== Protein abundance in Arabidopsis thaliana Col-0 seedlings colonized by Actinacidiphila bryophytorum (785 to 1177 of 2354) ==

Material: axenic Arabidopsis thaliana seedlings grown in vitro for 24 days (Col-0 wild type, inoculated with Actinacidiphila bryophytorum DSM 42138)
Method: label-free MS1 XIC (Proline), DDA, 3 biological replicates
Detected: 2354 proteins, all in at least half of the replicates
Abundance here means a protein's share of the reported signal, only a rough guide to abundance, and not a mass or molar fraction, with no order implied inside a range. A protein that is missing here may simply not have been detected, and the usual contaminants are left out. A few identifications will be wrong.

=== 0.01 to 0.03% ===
Acetyl-coenzyme A carboxylase carboxyl transferase subunit beta, chloroplastic (accD) [P56765]
Acetyl-CoA acetyltransferase 2 (ACCT2) [Q8S4Y1]
1-aminocyclopropane-1-carboxylate oxidase 4 (ACO4) [Q06588]
Acyl carrier protein 3, chloroplastic (ACP3) [P25702]
ATPase 11, plasma membrane-type (AHA11) [Q9LV11]
Auxin-induced in root cultures protein 12 (AIR12) [Q94BT2]
Ankyrin repeat domain-containing protein 2A (AKR2A) [Q9SAR5]
NADPH-dependent aldo-keto reductase, chloroplastic (AKR4C9) [Q0PGJ6]
Aldehyde dehydrogenase family 2 member C4 (ALDH2C4) [Q56YU0]
Methylmalonate-semialdehyde dehydrogenase [acylating], mitochondrial (ALDH6B2) [Q0WM29]
Acetolactate synthase, chloroplastic (ALS) [P17597]
Allene oxide cyclase 1, chloroplastic (AOC1) [Q9LS03]
L-ascorbate peroxidase T, chloroplastic (APXT) [Q42593]
eukaryotic translation initiation factor 2 gamma subunit (At1g04170) [AT1G04170]
Uncharacterized oxidoreductase At1g06690, chloroplastic (At1g06690) [Q94A68]
Leucine--tRNA ligase, cytoplasmic (At1g09620) [F4I116]
Uncharacterized protein At1g32220, chloroplastic (At1g32220) [Q9FVR6]
FAD/NAD(P)-binding oxidoreductase family protein (At1g57770) [AT1G57770]
Probable nucleoredoxin 1 (At1g60420) [O80763]
Probable aldo-keto reductase 4 (At1g60710) [Q93ZN2]
P-loop containing nucleoside triphosphate hydrolases superfamily protein (At1g73110) [AT1G73110]
Alba DNA/RNA-binding protein (At1g76010) [AT1G76010]
Elongation factor 1-delta 2 (At2g18110) [Q9SI20]
Coatomer subunit alpha-2 (At2g21390) [Q9SJT9]
Thioesterase superfamily protein (At2g22230) [AT2G22230]
Tropinone reductase homolog At2g29340 (At2g29340) [F4IKM1]
Histone H1.2 (At2g30620) [P26569]
FUNCTIONS IN: molecular_function unknown (At2g44640) [AT2G44640]
Thylakoid lumenal 15 kDa protein 1, chloroplastic (At2g44920) [O22160]
3-phosphoshikimate 1-carboxyvinyltransferase, chloroplastic (At2g45300) [P05466]
Protein of unknown function, DUF642 (At3g08030) [AT3G08030]
Peroxisomal 2,4-dienoyl-CoA reductase [(3E)-enoyl-CoA-producing] (At3g12800) [Q9LTV6]
Dihydrolipoyllysine-residue acetyltransferase component 2 of pyruvate dehydrogenase complex, mitochondrial (At3g13930) [Q8RWN9]
Leucine-rich repeat (LRR) family protein (At3g20820) [AT3G20820]
alpha/beta-Hydrolases superfamily protein (At3g23600) [AT3G23600]
Polyketide cyclase/dehydrase and lipid transport superfamily protein (At3g26450) [AT3G26450]
Nascent polypeptide-associated complex subunit alpha-like protein 2 (At3g49470) [Q94JX9]
2-oxoglutarate dehydrogenase, E1 component (At3g55410) [AT3G55410]
Rhodanese/Cell cycle control phosphatase superfamily protein (At3g59780) [AT3G59780]
Ras-related small GTP-binding family protein (At3g62560) [AT3G62560]
Thylakoid lumenal 19 kDa protein, chloroplastic (At3g63540) [P82658]
oxidoreductase, zinc-binding dehydrogenase family protein (At4g21580) [AT4G21580]
FAM10 family protein At4g22670 (At4g22670) [Q93YR3]
Probable NAD(P)H dehydrogenase (quinone) FQR1-like 1 (At4g27270) [Q6NQE2]
Uncharacterized protein At4g28440 (At4g28440) [O49453]
Peptidase M20/M25/M40 family protein (At4g38220) [AT4G38220]
Tropinone reductase homolog At5g06060 (At5g06060) [Q9LHT0]
Thioesterase superfamily protein (At5g10160) [AT5G10160]
Argininosuccinate lyase, chloroplastic (At5g10920) [Q9LEU8]
BIIDXI-like protein At5g11420 (At5g11420) [Q9LYE7]
unknown protein (At5g13030) [AT5G13030]
Rubisco methyltransferase family protein (At5g14260) [AT5G14260]
Glycosyl hydrolase family protein (At5g20950) [AT5G20950]
Uncharacterized protein At5g39570 (At5g39570) [Q9FKA5]
Aluminium induced protein with YGL and LRDR motifs (At5g43830) [AT5G43830]
Large ribosomal subunit protein bL19cy (At5g47190) [Q8RXX5]
Aldolase-type TIM barrel family protein (At5g48220) [AT5G48220]
Probable fructokinase-7 (At5g51830) [Q9FLH8]
P-loop containing nucleoside triphosphate hydrolases superfamily protein (At5g53540) [AT5G53540]
Pyruvate kinase family protein (At5g63680) [AT5G63680]
Chaperone protein dnaJ 2 (ATJ2) [P42825]
Chaperone protein dnaJ 3 (ATJ3) [Q94AW8]
Glycerol-3-phosphate acyltransferase, chloroplastic (ATS1) [Q43307]
Acid beta-fructofuranosidase 3, vacuolar (BFRUCT3) [Q43348]
Acid beta-fructofuranosidase 4, vacuolar (BFRUCT4) [Q39041]
Beta-glucosidase 44 (BGLU44) [Q9LV33]
Probable beta-D-xylosidase 6 (BXL6) [Q9LXA8]
Probable cinnamyl alcohol dehydrogenase 1 (CAD1) [Q9CAI3]
Carbamoyl phosphate synthase small chain, chloroplastic (CARA) [Q9LVW7]
Carotenoid 9,10(9',10')-cleavage dioxygenase 1 (CCD1) [O65572]
Copper transport protein CCH (CCH) [O82089]
T-complex protein 1 subunit theta (CCT8) [Q94K05]
NADPH-dependent aldehyde reductase 2, chloroplastic (ChlADR2) [Q9SQR2]
ATP-dependent Clp protease proteolytic subunit 6, chloroplastic (CLPP6) [Q9SAA2]
ATP-dependent Clp protease proteolytic subunit-related protein 1, chloroplastic (CLPR1) [Q9XJ35]
ATP-dependent Clp protease proteolytic subunit-related protein 4, chloroplastic (CLPR4) [Q8LB10]
RNA-binding protein CP31B, chloroplastic (CP31B) [Q9FGS0]
Cysteine-rich repeat secretory protein 38 (CRRSP38) [Q9LRJ9]
Protein CURVATURE THYLAKOID 1B, chloroplastic (CURT1B) [Q8LCA1]
Peptidyl-prolyl cis-trans isomerase CYP19-2 (CYP19-2) [Q9SKQ0]
Cytochrome c-1 (CYTC-1) [O23138]
Protease Do-like 1, chloroplastic (DEGP1) [O22609]
Protein DUF642 L-GALACTONO-1,4-LACTONE-RESPONSIVE GENE 2 (DGR2) [Q94F20]
Dihydroxy-acid dehydratase, chloroplastic (DHAD) [Q9LIR4]
Glutathione S-transferase DHAR2 (DHAR2) [Q9FRL8]
Phospho-2-dehydro-3-deoxyheptonate aldolase 2, chloroplastic (DHS2) [Q00218]
Deoxyuridine 5'-triphosphate nucleotidohydrolase (DUT) [Q9STG6]
Pyruvate dehydrogenase E1 component subunit alpha-1, mitochondrial (E1 ALPHA) [P52901]
Pyruvate dehydrogenase E1 component subunit beta-3, chloroplastic (E1-BETA-2) [O64688]
Eukaryotic translation initiation factor isoform 4G-1 (EIF(ISO)4G1) [Q93ZT6]
NADH dehydrogenase [ubiquinone] iron-sulfur protein 1, mitochondrial (EMB1467) [Q9FGI6]
Fatty-acid-binding protein 1 (FAP1) [Q9M1X2]
Peptidyl-prolyl cis-trans isomerase FKBP16-3, chloroplastic (FKBP16-3) [O22870]
Peptidyl-prolyl cis-trans isomerase FKBP62 (FKBP62) [Q38931]
6-phosphofructo-2-kinase/fructose-2,6-bisphosphatase (FKFBP) [Q9MB58]
Bifunctional protein FolD 2 (FOLD2) [Q9LHH7]
Superoxide dismutase [Fe] 1, chloroplastic (FSD1) [P21276]
Fumarate hydratase 1, mitochondrial (FUM1) [P93033]
Gamma carbonic anhydrase 2, mitochondrial (GAMMACA2) [Q9C6B3]
Gamma-glutamyl peptidase 1 (GGP1) [Q9M0A7]
Putative glutathione peroxidase 7, chloroplastic (GPX7) [Q9SZ54]
Glutaredoxin-C2 (GRXC2) [Q9FNE2]
Probable glutamate dehydrogenase 3 (GSH3) [Q9S7A0]
Glutathione S-transferase L2, chloroplastic (GSTL2) [Q9M2W2]
Glutathione S-transferase U17 (GSTU17) [Q9FUS8]
Glutathione S-transferase U5 (GSTU5) [P46421]
Protein HIGH CHLOROPHYLL FLUORESCENCE PHENOTYPE 173, chloroplastic (HCF173) [Q8W4D6]
Imidazole glycerol phosphate synthase hisHF, chloroplastic (HISN4) [Q9SZ30]
Histidinol dehydrogenase, chloroplastic (HISN8) [Q9C5U8]
Heat shock 70 kDa protein 10, mitochondrial (HSP70-10) [Q9LDZ0]
Hexokinase-1 (HXK1) [Q42525]
Aspartate--tRNA ligase 2, cytoplasmic (IBI1) [Q9M084]
Isocitrate dehydrogenase [NAD] regulatory subunit 1, mitochondrial (IDH1) [Q8LFC0]
Isocitrate dehydrogenase [NAD] catalytic subunit 6, mitochondrial (IDH6) [Q8LG77]
Isopentenyl-diphosphate Delta-isomerase II, chloroplastic (IPP2) [Q42553]
2-C-methyl-D-erythritol 2,4-cyclodiphosphate synthase, chloroplastic (ISPF) [Q9CAK8]
Kunitz trypsin inhibitor 5 (KTI5) [Q9LMU2]
Long chain acyl-CoA synthetase 4 (LACS4) [Q9T0A0]
Lectin-like protein (LLP) [Q9LZF5]
Protein LPA3 (LPA3) [Q8H0W0]
MAR-binding filament-like protein 1 (MFP1) [Q9LW85]
MLP-like protein 329 (MLP329) [Q9ZVF2]
MLP-like protein 423 (MLP423) [Q93VR4]
MLP-like protein 43 (MLP43) [Q9SSK5]
Probable mitochondrial-processing peptidase subunit alpha-2, chloroplastic/mitochondrial (MPPalpha2) [O04308]
Superoxide dismutase [Mn] 1, mitochondrial (MSD1) [O81235]
Alternative NAD(P)H-ubiquinone oxidoreductase C1, chloroplastic/mitochondrial (NDC1) [Q8GXR9]
NAD(P)H-quinone oxidoreductase subunit H, chloroplastic (ndhH) [P56753]
Omega-amidase, chloroplastic (NLP3) [Q8RUF8]
Thioredoxin reductase 2 (NTR2) [Q39242]
Putative inactive cysteine synthase 2 (OASA2) [Q9LJA0]
Outer envelope pore protein 16-1, chloroplastic (OEP161) [Q9ZV24]
Hyperosmolality-gated Ca2+ permeable channel 3.1 (OSCA3.1) [Q9C8G5]
Dolichyl-diphosphooligosaccharide--protein glycosyltransferase 48 kDa subunit (OST48) [Q944K2]
Polyadenylate-binding protein 2 (PAB2) [P42731]
Polyadenylate-binding protein 4 (PAB4) [O22173]
Polyadenylate-binding protein 8 (PAB8) [Q9FXA2]
Proteasome subunit alpha type-5-A (PAE1) [O81149]
Proteasome subunit alpha type-5-B (PAE2) [Q42134]
Proteasome subunit alpha type-1-A (PAF1) [P34066]
Proteasome subunit alpha type-1-B (PAF2) [O23712]
Proteasome subunit beta type-7-A (PBB1) [O23710]
Proteasome subunit beta type-7-B (PBB2) [Q7DLS1]
Proteasome subunit beta type-2-B (PBD2) [O24633]
Proteasome subunit beta type-5-A (PBE1) [O23717]
Proteasome subunit beta type-5-B (PBE2) [Q9LIP2]
Proteasome subunit beta type-1 (PBF1) [P42742]
Proteasome subunit beta type-4 (PBG1) [Q7DLR9]
Protein disulfide isomerase-like 1-2 (PDIL1-2) [Q9SRG3]
Peroxidase 12 (PER12) [Q96520]
Peroxidase 22 (PER22) [P24102]
Peroxidase 69 (PER69) [Q96511]
Peroxidase 71 (PER71) [Q43387]
Pyrophosphate--fructose 6-phosphate 1-phosphotransferase subunit alpha 1 (PFP-ALPHA1) [Q9SYP2]
Glucose-6-phosphate isomerase, cytosolic (PGIC) [P34795]
6-phosphogluconolactonase 3, chloroplastic (PGL3) [Q84WW2]
PGR5-like protein 1A, chloroplastic (PGRL1A) [Q8H112]
Prohibitin-4, mitochondrial (PHB4) [Q9LK25]
Alpha-glucan phosphorylase 1 (PHS1) [Q9LIB2]
Phospholipase D alpha 2 (PLDALPHA2) [Q9SSQ9]
Plastidal glycolate/glycerate translocator 1, chloroplastic (PLGG1) [Q9FVQ4]
Pectinesterase/pectinesterase inhibitor 18 (PME18) [Q1JPL7]
Phosphomannomutase (PMM) [O80840]
Polyribonucleotide nucleotidyltransferase 1, chloroplastic (PNP1) [Q8GZQ3]
Photosynthetic NDH subunit of lumenal location 5, chloroplastic (PNSL5) [Q9ASS6]
Serine/threonine-protein phosphatase 2A 65 kDa regulatory subunit A alpha isoform (PP2AA1) [Q38845]
PsbP domain-containing protein 1, chloroplastic (PPD1) [O23403]
Pyruvate, phosphate dikinase 1, chloroplastic (PPDK) [O23404]
Protoporphyrinogen oxidase 1, chloroplastic (PPOX1) [P55826]
Profilin-1 (PRF1) [Q42449]
Phosphoserine aminotransferase 1, chloroplastic (PSAT1) [Q96255]
Ras-related protein RABA1a (RABA1A) [P28185]
Ras-related protein RABA2a (RABA2A) [O04486]
Ras-related protein RABG3b (RABG3B) [O04157]
Rubisco accumulation factor 1.2, chloroplastic (RAF1.2) [Q9SR19]
Red chlorophyll catabolite reductase, chloroplastic (RCCR) [Q8LDU4]
Protein REDUCED CHLOROPLAST COVERAGE 1 (REC1) [F4HS99]
Protein RETICULATA-RELATED 4, chloroplastic (RER4) [Q94CJ5]
DEAD-box ATP-dependent RNA helicase 26 (RH26) [Q9FNM7]
DEAD-box ATP-dependent RNA helicase 37 (RH37) [Q84W89]
Trifunctional UDP-glucose 4,6-dehydratase/UDP-4-keto-6-deoxy-D-glucose 3,5-epimerase/UDP-4-keto-L-rhamnose-reductase RHM1 (RHM1) [Q9SYM5]
Large ribosomal subunit protein uL13w (RPL13AD) [Q9FKC0]
Large ribosomal subunit protein eL15z (RPL15A) [O23515]
Large ribosomal subunit protein bL20c (rpl20) [P56794]
Large ribosomal subunit protein bL31c (RPL31) [Q9FWS4]
Large ribosomal subunit protein eL32y (RPL32B) [Q9FHG2]
Large ribosomal subunit protein eL33y (RPL35AC) [Q9C912]
Large ribosomal subunit protein eL43z (RPL37AB) [Q9SRK6]
Dolichyl-diphosphooligosaccharide--protein glycosyltransferase subunit 2 (RPN2) [Q93Z16]
26S proteasome non-ATPase regulatory subunit 3 homolog A (RPN3A) [Q9LNU4]
26S proteasome non-ATPase regulatory subunit 6 homolog (RPN7) [Q93Y35]
Small ribosomal subunit protein uS17x (RPS11C) [P42733]
Small ribosomal subunit protein uS19c (rps19) [P56808]
Small ribosomal subunit protein eS24y (RPS24B) [Q8LC83]
Small ribosomal subunit protein eS30z/eS30y/eS30x (RPS30A) [P49689]
Small ribosomal subunit protein bS6c (RPS6) [Q8VY91]
Small COPII coat GTPase SAR1A (SAR1A) [O04834]
Small COPII coat GTPase SAR1B (SAR1B) [Q01474]
Subtilisin-like protease SBT1.7 (SBT1.7) [O65351]
(+)-neomenthol dehydrogenase (SDR1) [Q9M2E2]
Protein transport protein SEC31 homolog B (SEC31B) [Q8L611]
Serine hydroxymethyltransferase 3, chloroplastic (SHM3) [Q94JQ3]
Probable sucrose-phosphatase 2 (SPP2) [Q9SJ66]
Serine protease SPPA, chloroplastic (SPPA) [Q9C9C0]
Thiosulfate/3-mercaptopyruvate sulfurtransferase 1, mitochondrial (STR1) [O64530]
Asparagine--tRNA ligase, cytoplasmic 1 (SYNC1) [Q9SW96]
Asparagine--tRNA ligase, chloroplastic/mitochondrial (SYNO) [O48593]
Threonine--tRNA ligase, mitochondrial 1 (THRRS) [O04630]
Protein TIC 62, chloroplastic (TIC62) [Q8H0U5]
Eukaryotic translation initiation factor 3 subunit F (TIF3F1) [O04202]
Eukaryotic translation initiation factor 3 subunit H (TIF3H1) [Q9C5Z2]
Thioredoxin H5 (TRX5) [Q39241]
Tryptophan synthase beta chain 1, chloroplastic (TSB1) [P14671]
Ribonuclease TUDOR 2 (TSN2) [Q9FLT0]
UDP-glycosyltransferase 73B1 (UGT73B1) [Q8VZE9]
UDP-glycosyltransferase 74F2 (UGT74F2) [O22822]
Uracil phosphoribosyltransferase, chloroplastic (UPP) [Q9M336]
UDP-glucuronic acid decarboxylase 3 (UXS3) [Q9FIE8]
V-type proton ATPase subunit a2 (VHA-a2) [Q9SJT7]
V-type proton ATPase subunit D (VHA-D) [Q9XGM1]
Xyloglucan endotransglucosylase/hydrolase protein 4 (XTH4) [Q39099]
Zeta-carotene desaturase, chloroplastic/chromoplastic (ZDS1) [Q38893]

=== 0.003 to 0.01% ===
4-coumarate--CoA ligase-like 7 (4CLL7) [Q9M0X9]
Protein ACTIVITY OF BC1 COMPLEX KINASE 1, chloroplastic (ABC1K1) [Q8RWG1]
ABC transporter G family member 36 (ABCG36) [Q9XIE2]
ATP-citrate synthase alpha chain protein 3 (ACLA-3) [O80526]
Acetyl-coenzyme A synthetase, chloroplastic/glyoxysomal (ACS) [B9DGD6]
Peroxisomal acyl-coenzyme A oxidase 1 (ACX1) [O65202]
Acyl-coenzyme A oxidase 4, peroxisomal (ACX4) [Q96329]
Alpha-galactosidase 1 (AGAL1) [Q9FT97]
Acetolactate synthase small subunit 1, chloroplastic (AHASS1) [Q93YZ7]
Peroxisomal fatty acid beta-oxidation multifunctional protein AIM1 (AIM1) [Q9ZPI6]
Aldo-keto reductase family 4 member C10 (AKR4C10) [Q84TF0]
Inner membrane protein ALBINO3, chloroplastic (ALB3) [Q8LBP4]
Allene oxide cyclase 4, chloroplastic (AOC4) [Q93ZC5]
ATP sulfurylase 4, chloroplastic (APS4) [Q9S7D8]
Adenine phosphoribosyltransferase 3 (APT3) [Q9SUW2]
Arginase 2, chloroplastic/mitochondrial (ARGAH2) [Q9ZPF5]
Nodulin-related protein 2 (At1g13930) [Q9XI93]
NAD(P)-linked oxidoreductase superfamily protein (At1g14345) [AT1G14345]
TRAF-like family protein (At1g58270) [AT1G58270]
GMP synthase (glutamine-hydrolyzing), putative / glutamine amidotransferase, putative (At1g63660) [AT1G63660]
plastid transcriptionally active 17 (At1g80480) [AT1G80480]
Damage-control phosphatase At2g17340 (At2g17340) [Q949P3]
unknown protein. (At2g21385) [AT2G21385]
Adenine nucleotide alpha hydrolases-like superfamily protein (At2g21620) [AT2G21620]
unknown protein (At2g21960) [AT2G21960]
NAD(P)-binding Rossmann-fold superfamily protein (At2g39080) [AT2G39080]
Eukaryotic translation initiation factor 2 subunit alpha homolog (At2g40290) [Q9SIZ2]
Endochitinase At2g43590 (At2g43590) [O24658]
Endochitinase At2g43610 (At2g43610) [O22842]
unknown protein (At2g43945) [AT2G43945]
unknown protein (At2g45990) [AT2G45990]
Proteasome component (PCI) domain protein (At3g02200) [AT3G02200]
Thioredoxin F1, chloroplastic (At3g02730) [Q9XFH8]
Lysine--tRNA ligase, cytoplasmic (At3g11710) [Q9ZPI1]
unknown protein (At3g12345) [AT3G12345]
TRAF-like family protein (At3g20370) [AT3G20370]
unknown protein (At3g61870) [AT3G61870]
NADH dehydrogenase [ubiquinone] flavoprotein 2, mitochondrial (At4g02580) [O22769]
Uncharacterized oxidoreductase At4g09670 (At4g09670) [Q9SZ83]
Nascent polypeptide-associated complex subunit alpha-like protein 4 (At4g10480) [Q9SZY1]
Berberine bridge enzyme-like 19 (At4g20830) [Q9SVG4]
Dihydrolipoyllysine-residue succinyltransferase component of 2-oxoglutarate dehydrogenase complex 2, mitochondrial (At4g26910) [Q8H107]
Coatomer subunit beta-1 (At4g31480) [Q9SV21]
NAD(P)-binding Rossmann-fold superfamily protein (At4g31530) [AT4G31530]
Haloacid dehalogenase-like hydrolase domain-containing protein At4g39970 (At4g39970) [Q680K2]
Coatomer subunit delta (At5g05010) [Q93Y22]
Calnexin homolog 2 (At5g07340) [Q38798]
Translation factor GUF1 homolog, chloroplastic (At5g08650) [Q9FNM5]
RNA polymerase I-associated factor PAF67 (At5g25754) [AT5G25754]
Serine--tRNA ligase, cytoplasmic (At5g27470) [Q39230]
Haloacid dehalogenase-like hydrolase (HAD) superfamily protein (At5g45170) [AT5G45170]
Branched-chain-amino-acid aminotransferase 3, chloroplastic (BCAT3) [Q9M401]
Acetyl-coenzyme A carboxylase carboxyl transferase subunit alpha, chloroplastic (CAC3) [Q9LD43]
NADH-cytochrome b5 reductase-like protein (CBR2) [P83291]
CBS domain-containing protein CBSX2, chloroplastic (CBSX2) [Q9C5D0]
Caffeoyl-CoA O-methyltransferase 1 (CCOAOMT1) [O49499]
T-complex protein 1 subunit gamma (CCT3) [Q84WV1]
T-complex protein 1 subunit delta (CCT4) [Q9LV21]
T-complex protein 1 subunit epsilon (CCT5) [O04450]
Chalcone--flavanone isomerase 1 (CHI1) [P41088]
Chloroplastic ATP-dependent Clp protease proteolytic subunit 1 (clpP1) [P56772]
ATP-dependent Clp protease proteolytic subunit 3, chloroplastic (CLPP3) [Q9SXJ6]
ATP-dependent Clp protease proteolytic subunit-related protein 3, chloroplastic (CLPR3) [Q8L770]
Cystine lyase CORI3 (CORI3) [Q9SUR6]
Citrate synthase 3, peroxisomal (CSY3) [Q9SJH7]
Peptidyl-prolyl cis-trans isomerase CYP26-2, chloroplastic (CYP26-2) [F4HTT6]
Allene oxide synthase, chloroplastic (CYP74A) [Q96242]
4-hydroxy-tetrahydrodipicolinate reductase 1, chloroplastic (DAPB1) [O80574]
Diaminopimelate epimerase, chloroplastic (DAPF) [Q9LFG2]
3-dehydroquinate synthase, chloroplastic (DHQS) [Q8VYV7]
Protein DJ-1 homolog B (DJ1B) [Q9MAH3]
Phragmoplastin DRP1A (DRP1A) [P42697]
Eukaryotic initiation factor 4A-III homolog (EIF4A3) [Q94A52]
Bifunctional 3-dehydroquinate dehydratase/shikimate dehydrogenase, chloroplastic (EMB3004) [Q9SQT8]
Eukaryotic peptide chain release factor subunit 1-3 (ERF1-3) [P35614]
Stearoyl-[acyl-carrier-protein] 9-desaturase 7, chloroplastic (FAB2) [O22832]
Peptidyl-prolyl cis-trans isomerase FKBP16-4, chloroplastic (FKBP16-4) [Q9SR70]
Glucose-6-phosphate 1-dehydrogenase 5, cytoplasmic (G6PD5) [Q9LK23]
Glyceraldehyde-3-phosphate dehydrogenase GAPCP1, chloroplastic (GAPCP1) [Q9SAJ6]
Glycerophosphodiester phosphodiesterase GDPDL1 (GDPDL1) [Q7Y208]
Indole-3-acetic acid-amido synthetase GH3.15 (GH3.15) [Q8GZ29]
Nitrogen regulatory protein P-II homolog (GLB1) [Q9ZST4]
Alpha-glucan water dikinase 1, chloroplastic (GWD1) [Q9SAC6]
Hevein-like preproprotein (HEL) [P43082]
Hypersensitive-induced response protein 1 (HIR1) [Q9FM19]
ATP phosphoribosyltransferase 2, chloroplastic (HISN1B) [Q8GSJ1]
Pyruvate dehydrogenase E1 component subunit alpha-2, mitochondrial (IAR4) [Q8H1Y0]
Isocitrate dehydrogenase [NAD] regulatory subunit 2, mitochondrial (IDH2) [P93032]
2-isopropylmalate synthase 1, chloroplastic (IPMS1) [Q9LPR4]
Isopentenyl-diphosphate Delta-isomerase I, chloroplastic (IPP1) [Q38929]
4-hydroxy-3-methylbut-2-enyl diphosphate reductase, chloroplastic (ISPH) [Q94B35]
Isovaleryl-CoA dehydrogenase, mitochondrial (IVD) [Q9SWG0]
K(+) efflux antiporter 1, chloroplastic (KEA1) [Q9ZTZ7]
Diaminopimelate decarboxylase 2, chloroplastic (LYSA2) [Q94A94]
NAD-dependent malic enzyme 1, mitochondrial (NAD-ME1) [Q9SIU0]
NAD-dependent malic enzyme 2, mitochondrial (NAD-ME2) [Q8L7K9]
NADH dehydrogenase [ubiquinone] iron-sulfur protein 2 (NAD7) [P93306]
Nucleosome assembly protein 1;2 (NAP1;2) [Q9ZUP3]
Sodium/calcium exchanger NCL (NCL) [Q8L636]
Nitrate reductase [NADH] 1 (NIA1) [P11832]
Bifunctional nitrilase/nitrile hydratase NIT4 (NIT4) [P46011]
NADPH:quinone oxidoreductase (NQR) [Q9LK88]
Bifunctional dTDP-4-dehydrorhamnose 3,5-epimerase/dTDP-4-dehydrorhamnose reductase (NRS/ER) [Q9LQ04]
Thiohydroximate-O-sulfate sulfur/sulfate-lyase (nitrile-forming) NSP5 (NSP5) [Q93XW5]
Thioredoxin reductase 1, mitochondrial (NTR1) [Q39243]
NADP-dependent alkenal double bond reductase P2 (P2) [Q39173]
Delta-1-pyrroline-5-carboxylate synthase A (P5CSA) [P54887]
Delta-1-pyrroline-5-carboxylate synthase B (P5CSB) [P54888]
Protein IN CHLOROPLAST ATPASE BIOGENESIS, chloroplastic (PAB) [Q94JY0]
Proteasome subunit alpha type-3 (PAG1) [O23715]
Probable plastid-lipid-associated protein 10, chloroplastic (PAP10) [Q8W4F1]
Bifunctional purple acid phosphatase 26 (PAP26) [Q949Y3]
Proteasome subunit beta type-3-A (PBC1) [Q9XI05]
Proteasome subunit beta type-2-A (PBD1) [O23714]
Pyruvate dehydrogenase E1 component subunit beta-2, chloroplastic (PDH-E1 BETA) [Q9C6Z3]
Protein disulfide isomerase-like 1-4 (PDIL1-4) [Q9FF55]
Prohibitin-2, mitochondrial (PHB2) [Q9ZNT7]
Protochlorophyllide reductase C, chloroplastic (PORC) [O48741]
Serine/threonine-protein phosphatase 2A 65 kDa regulatory subunit A gamma isoform (PP2AA3) [Q38951]
PsbP domain-containing protein 4, chloroplastic (PPD4) [O49292]
PsbP domain-containing protein 6, chloroplastic (PPD6) [Q9LXX5]
Phosphoserine aminotransferase 2, chloroplastic (PSAT2) [Q9SHP0]
Phosphoribosylaminoimidazole-succinocarboxamide synthase, chloroplastic (PUR7) [P38025]
Dihydropyrimidine dehydrogenase (NADP(+)), chloroplastic (PYD1) [Q9LVI9]
Uridine 5'-monophosphate synthase (PYRE-F) [Q42586]
Ras-related protein RABA1e (RABA1E) [O49513]
Ras-related protein RABA2c (RABA2C) [Q96283]
Ras-related protein RABA4b (RABA4B) [Q9SMQ6]
Ras-related protein RABA4c (RABA4C) [Q9FE79]
Ras-related protein RABB1c (RABB1C) [P92963]
Ras-related protein RABC1 (RABC1) [O23657]
Rubisco accumulation factor 1.1, chloroplastic (RAF1.1) [Q9LKR8]
RGG repeats nuclear RNA binding protein B (RGGB) [O23593]
DEAD-box ATP-dependent RNA helicase 11 (RH11) [Q8LA13]
Trifunctional UDP-glucose 4,6-dehydratase/UDP-4-keto-6-deoxy-D-glucose 3,5-epimerase/UDP-4-keto-L-rhamnose-reductase RHM2 (RHM2) [Q9LPG6]
Trifunctional UDP-glucose 4,6-dehydratase/UDP-4-keto-6-deoxy-D-glucose 3,5-epimerase/UDP-4-keto-L-rhamnose-reductase RHM3 (RHM3) [Q9LH76]
Pyruvate, phosphate dikinase regulatory protein 1, chloroplastic (RP1) [O49562]
Ribulose-5-phosphate-3-epimerase, chloroplastic (RPE) [Q9SAU2]
Large ribosomal subunit protein uL1x (RPL10AC) [P59231]
Large ribosomal subunit protein uL13c (RPL13) [Q9SYL9]
Large ribosomal subunit protein bL17c (RPL17) [Q9M385]
Large ribosomal subunit protein eL19z (RPL19B) [Q9LUQ6]
Large ribosomal subunit protein bL27c (RPL27) [Q9FLN4]
Large ribosomal subunit protein eL27y (RPL27B) [Q8LCL3]
Large ribosomal subunit protein uL29c (RPL29) [Q9FJP3]
Large ribosomal subunit protein eL33z (RPL35AB) [Q9FZH0]
26S proteasome non-ATPase regulatory subunit 4 homolog (RPN10) [P55034]
26S proteasome non-ATPase regulatory subunit 14 homolog (RPN11) [Q9LT08]
26S proteasome non-ATPase regulatory subunit 8 homolog A (RPN12A) [Q9SGW3]
26S proteasome non-ATPase regulatory subunit 2 homolog B (RPN1B) [Q6XJG8]
26S proteasome non-ATPase regulatory subunit 1 homolog A (RPN2A) [O48844]
26S proteasome non-ATPase regulatory subunit 3 homolog B (RPN3B) [Q9LQR8]
26S proteasome non-ATPase regulatory subunit 12 homolog A (RPN5A) [Q9FIB6]
Large ribosomal subunit protein P2y (RPP2B) [Q9SLF7]
Small ribosomal subunit protein bS16cy (RPS16-1) [O65686]
Small ribosomal subunit protein eS27w (RPS27D) [Q8L953]
26S proteasome regulatory subunit 7 homolog A (RPT1A) [Q9SSB5]
Ketol-acid reductoisomerase (SAMN05216259_12538) [A0A1H0S341] from Actinacidiphila bryophytorum
Monocopper oxidase-like protein SKU5 (SKU5) [Q9SU40]
Probable sucrose-phosphate synthase 2 (SPS2) [Q9FY54]
Rhodanese-like domain-containing protein 9, chloroplastic (STR9) [O48529]
Eukaryotic translation initiation factor 3 subunit A (TIF3A1) [Q9LD55]
Aquaporin TIP2-1 (TIP2-1) [Q41951]
UDP-glycosyltransferase 75D1 (UGT75D1) [O23406]
UDP-glycosyltransferase 88A1 (UGT88A1) [Q9LK73]
Stress-response A/B barrel domain-containing protein UP3 (UP3) [Q9SIP1]
3-oxo-Delta(4,5)-steroid 5-beta-reductase (VEP1) [Q9STX2]
V-type proton ATPase subunit d1 (VHA-d1) [Q9LJI5]
Probable xyloglucan endotransglucosylase/hydrolase protein 7 (XTH7) [Q8LER3]
Alpha-xylosidase 1 (XYL1) [Q9S7Y7]
Protein YCF54, chloroplastic (YCF54) [Q9LVM3]